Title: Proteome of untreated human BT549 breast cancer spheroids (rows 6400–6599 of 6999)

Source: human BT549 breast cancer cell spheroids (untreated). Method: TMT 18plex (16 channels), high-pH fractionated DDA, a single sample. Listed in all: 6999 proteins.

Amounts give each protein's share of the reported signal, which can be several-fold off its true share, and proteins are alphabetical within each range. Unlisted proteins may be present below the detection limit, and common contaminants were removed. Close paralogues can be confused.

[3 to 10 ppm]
- C2CD2L (Phospholipid transfer protein C2CD2L)
- CAMK1 (Calcium/calmodulin-dependent protein kinase type 1)
- CCDC97 (Coiled-coil domain-containing protein 97)
- CEBPD (CCAAT/enhancer-binding protein delta)
- DVL1 (Segment polarity protein dishevelled homolog DVL-1)
- GNPTAB (N-acetylglucosamine-1-phosphotransferase subunits alpha/beta)
- KSR1 (Kinase suppressor of Ras 1)
- MB (Myoglobin)
- MED13 (Mediator of RNA polymerase II transcription subunit 13)
- NPRL2 (GATOR1 complex protein NPRL2)
- PRKAB1 (5'-AMP-activated protein kinase subunit beta-1)
- PSD3 (PH and SEC7 domain-containing protein 3)
- RGS3 (Regulator of G-protein signaling 3)
- SFXN5 (Sideroflexin-5)
- SREK1IP1 (Protein SREK1IP1)
- UPRT (Uracil phosphoribosyltransferase homolog)
- UTP11 (Probable U3 small nucleolar RNA-associated protein 11)

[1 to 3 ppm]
- ABCC10 (ATP-binding cassette sub-family C member 10)
- ACAP3 (Arf-GAP with coiled-coil, ANK repeat and PH domain-containing protein 3)
- AJUBA (LIM domain-containing protein ajuba)
- ALDH3B1 (Aldehyde dehydrogenase family 3 member B1)
- AMFR (E3 ubiquitin-protein ligase AMFR)
- ANP32CP (Putative uncharacterized protein ANP32CP)
- APLP1 (Amyloid beta precursor like protein 1)
- APOBEC3G (DNA dC->dU-editing enzyme APOBEC-3G)
- ARHGEF37 (Rho guanine nucleotide exchange factor 37)
- ARK2N (Protein ARK2N)
- ARL14EP (ARL14 effector protein)
- ASAP3 (Arf-GAP with SH3 domain, ANK repeat and PH domain-containing protein 3)
- ASRGL1 (Isoaspartyl peptidase/L-asparaginase)
- ATF7 (Cyclic AMP-dependent transcription factor ATF-7)
- ATP11A (Phospholipid-transporting ATPase IH)
- ATP11B (Phospholipid-transporting ATPase IF)
- B3GNT9 (UDP-GlcNAc:betaGal beta-1,3-N-acetylglucosaminyltransferase 9)
- BAHD1 (Bromo adjacent homology domain-containing 1 protein)
- BBS2 (BBSome complex member BBS2)
- BCLAF3 (BCLAF1 and THRAP3 family member 3)
- BLM (RecQ-like DNA helicase BLM)
- BLOC1S1 (Biogenesis of lysosome-related organelles complex 1 subunit 1)
- BRIP1 (Fanconi anemia group J protein)
- CACFD1 (Calcium channel flower homolog)
- CCDC28A (Coiled-coil domain-containing protein 28A)
- CDK6 (Cyclin-dependent kinase 6)
- CDKN3 (Cyclin-dependent kinase inhibitor 3)
- CEP128 (Centrosomal protein of 128 kDa)
- CIAO2B (Cytosolic iron-sulfur assembly component 2B)
- CNNM2 (Metal transporter CNNM2)
- CNOT6L (CCR4-NOT transcription complex subunit 6-like)
- COLGALT2 (Procollagen galactosyltransferase 2)
- COPRS (Coordinator of PRMT5 and differentiation stimulator)
- COQ8B (Atypical kinase COQ8B, mitochondrial)
- CREB1 (Cyclic AMP-responsive element-binding protein 1)
- CROCC2 (Ciliary rootlet coiled-coil protein 2)
- CSAD (Cysteine sulfinic acid decarboxylase)
- CTH (Cystathionine gamma-lyase)
- CTIF (CBP80/20-dependent translation initiation factor)
- CUL9 (Cullin-9)
- CYFIP2 (Cytoplasmic FMR1-interacting protein 2)
- DDX11L8 (Putative ATP-dependent DNA helicase DDX11-like protein 8)
- DNA2 (DNA replication ATP-dependent helicase/nuclease DNA2)
- DTNBP1 (Dysbindin)
- EPHB2 (Ephrin type-B receptor 2)
- ESPN (Espin)
- ESR1 (Estrogen receptor)
- EVI5L (EVI5-like protein)
- EXT2 (Exostosin-2)
- FAM185A (Protein FAM185A)
- FANCB (Fanconi anemia group B protein)
- FBXL15 (F-box/LRR-repeat protein 15)
- FBXL6 (F-box/LRR-repeat protein 6)
- FBXW8 (F-box/WD repeat-containing protein 8)
- FIGNL1 (Fidgetin-like protein 1)
- GFER (FAD-linked sulfhydryl oxidase ALR)
- GPATCH2 (G patch domain-containing protein 2)
- GUCD1 (Protein GUCD1)
- GUCY1B1 (Guanylate cyclase soluble subunit beta-1)
- GZF1 (GDNF-inducible zinc finger protein 1)
- HDAC3 (Histone deacetylase 3)
- ICE1 (Little elongation complex subunit 1)
- ICOSLG (ICOS ligand)
- IDNK (Probable gluconokinase)
- IDUA (Alpha-L-iduronidase)
- INSR (Insulin receptor)
- INTS8 (Integrator complex subunit 8)
- IQSEC1 (IQ motif and SEC7 domain-containing protein 1)
- KIF18A (Kinesin-like protein KIF18A)
- KLHL26 (Kelch-like protein 26)
- LETMD1 (LETM1 domain-containing protein 1)
- LIN7A (Protein lin-7 homolog A)
- LLPH (Protein LLP homolog)
- LPAR1 (Lysophosphatidic acid receptor 1)
- LTBP1 (Latent-transforming growth factor beta-binding protein 1)
- LYSMD1 (LysM and putative peptidoglycan-binding domain-containing protein 1)
- LZTR1 (Leucine-zipper-like transcriptional regulator 1)
- MAGED4 (Melanoma-associated antigen D4)
- MAP1A (Microtubule-associated protein 1A)
- MAP2K6 (Dual specificity mitogen-activated protein kinase kinase 6)
- MAP3K15 (Mitogen-activated protein kinase kinase kinase 15)
- MAP4K3 (Mitogen-activated protein kinase kinase kinase kinase 3)
- MBTPS1 (Membrane-bound transcription factor site-1 protease)
- MCC (Colorectal mutant cancer protein)
- MICU3 (Calcium uptake protein 3, mitochondrial)
- MIEF2 (Mitochondrial dynamics protein MID49)
- MITF (Microphthalmia-associated transcription factor)
- MMS22L (Protein MMS22-like)
- MPP2 (MAGUK p55 subfamily member 2)
- MPPE1 (Metallophosphoesterase 1)
- MSI2 (RNA-binding protein Musashi homolog 2)
- MST1R (Macrophage-stimulating protein receptor)
- MTSS2 (Protein MTSS 2)
- NACC2 (Nucleus accumbens-associated protein 2)
- NDEL1 (Nuclear distribution protein nudE-like 1)
- NSUN5 (28S rRNA (cytosine-C(5))-methyltransferase)
- NUDT4 (Diphosphoinositol polyphosphate phosphohydrolase 2)
- NUDT6 (Nucleoside diphosphate-linked moiety X motif 6)
- OPHN1 (Oligophrenin-1)
- ORMDL1 (ORM1-like protein 1)
- OTUD3 (OTU domain-containing protein 3)
- PACS2 (Phosphofurin acidic cluster sorting protein 2)
- PAPOLG (Poly(A) polymerase gamma)
- PCDHB8 (Protocadherin beta-8)
- PDCD7 (Programmed cell death protein 7)
- PDE8A (High affinity cAMP-specific and IBMX-insensitive 3',5'-cyclic phosphodiesterase 8A)
- PEX2 (Peroxisome biogenesis factor 2)
- PHACTR2 (Phosphatase and actin regulator 2)
- PIK3R2 (Phosphatidylinositol 3-kinase regulatory subunit beta)
- PKNOX1 (Homeobox protein PKNOX1)
- PLAUR (Urokinase plasminogen activator surface receptor)
- PLEKHA7 (Pleckstrin homology domain-containing family A member 7)
- PLEKHG3 (Pleckstrin homology domain-containing family G member 3)
- POLG2 (DNA polymerase subunit gamma-2)
- POLR2M (DNA-directed RNA polymerase II subunit GRINL1A)
- POLR3E (DNA-directed RNA polymerase III subunit RPC5)
- POMGNT2 (Protein O-linked-mannose beta-1,4-N-acetylglucosaminyltransferase 2)
- PRDM15 (PR domain zinc finger protein 15)
- PRICKLE3 (Prickle planar cell polarity protein 3)
- PRKAR1B (cAMP-dependent protein kinase type I-beta regulatory subunit)
- PRR11 (Proline-rich protein 11)
- PRR12 (Proline-rich protein 12)
- PXDC1 (PX domain-containing protein 1)
- R3HCC1L (Coiled-coil domain-containing protein R3HCC1L)
- RAB40C (Ras-related protein Rab-40C)
- RAD51C (DNA repair protein RAD51 homolog 3)
- RASA4B (Ras GTPase-activating protein 4B)
- RC3H1 (Roquin-1)
- REPIN1 (DNA-binding protein REPIN1)
- REV3L (DNA polymerase zeta catalytic subunit)
- RGL1 (Ral guanine nucleotide dissociation stimulator-like 1)
- RHBDF1 (Inactive rhomboid protein 1)
- ROBO2 (Roundabout homolog 2)
- ROR2 (Tyrosine-protein kinase transmembrane receptor ROR2)
- RRN3 (RNA polymerase I-specific transcription initiation factor RRN3)
- SATB1 (DNA-binding protein SATB1)
- SDCCAG8 (Serologically defined colon cancer antigen 8)
- SH3BP2 (SH3 domain-binding protein 2)
- SKA1 (SKA complex subunit 1)
- SLC9A1 (Sodium/hydrogen exchanger 1)
- SLFN11 (Schlafen family member 11)
- SMARCD3 (SWI/SNF-related matrix-associated actin-dependent regulator of chromatin subfamily D member 3)
- SMPD2 (Sphingomyelin phosphodiesterase 2)
- SMPDL3A (Cyclic GMP-AMP phosphodiesterase SMPDL3A)
- SNAPC1 (snRNA-activating protein complex subunit 1)
- SNAPC4 (snRNA-activating protein complex subunit 4)
- SNX11 (Sorting nexin-11)
- SOS2 (Son of sevenless homolog 2)
- SP110 (Sp110 nuclear body protein)
- SPAG1 (Sperm-associated antigen 1)
- SURF2 (Surfeit locus protein 2)
- SYT1 (Synaptotagmin-1)
- TBC1D9 (TBC1 domain family member 9)
- TDRD3 (Tudor domain-containing protein 3)
- TECPR1 (Tectonin beta-propeller repeat-containing protein 1)
- TENT4A (Terminal nucleotidyltransferase 4A)
- THAP12 (52 kDa repressor of the inhibitor of the protein kinase)
- TLE2 (Transducin-like enhancer protein 2)
- TMEM177 (Transmembrane protein 177)
- TMEM94 (Transmembrane protein 94)
- TMTC2 (Protein O-mannosyl-transferase TMTC2)
- TMTC4 (Protein O-mannosyl-transferase TMTC4)
- TNS2 (Tensin-2)
- TOB2 (Protein Tob2)
- TOPORS (E3 ubiquitin-protein ligase Topors)
- TRIM14 (Tripartite motif-containing protein 14)
- TRIM22 (E3 ubiquitin-protein ligase TRIM22)
- TRIM41 (E3 ubiquitin-protein ligase TRIM41)
- TSPYL2 (Testis-specific Y-encoded-like protein 2)
- TXNIP (Thioredoxin-interacting protein)
- UBTD2 (Ubiquitin domain-containing protein 2)
- USP20 (Ubiquitin carboxyl-terminal hydrolase 20)
- VLDLR (Very low-density lipoprotein receptor)
- WDR62 (WD repeat-containing protein 62)
- XAGE1A (X antigen family member 1)
- YPEL5 (Protein yippee-like 5)
- ZCCHC17 (Zinc finger CCHC domain-containing protein 17)
- ZFHX3 (Zinc finger homeobox protein 3)
- ZNF16 (Zinc finger protein 16)
- ZNF410 (Zinc finger protein 410)
- ZNF609 (Zinc finger protein 609)
- ZNF808 (Zinc finger protein 808)
- ZNG1C (Zinc-regulated GTPase metalloprotein activator 1C)